# FRK2 (Fructokinase-2), Solanum lycopersicum

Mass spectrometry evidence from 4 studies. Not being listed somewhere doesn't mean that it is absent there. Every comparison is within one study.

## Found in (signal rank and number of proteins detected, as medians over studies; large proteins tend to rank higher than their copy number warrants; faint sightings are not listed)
  stamen  #42 of 2100 (1 study)
  xylem sap  #110 of 340 (1 study)
  xylem sap (Solanum lycopersicum with Fusarium oxysporum)  #120 of 360 (1 study)

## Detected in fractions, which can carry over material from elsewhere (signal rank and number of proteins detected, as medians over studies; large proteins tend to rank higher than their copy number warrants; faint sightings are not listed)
  xylem sap  #3 of 810 (1 study)
  phloem exudate  #94 of 1900 (1 study)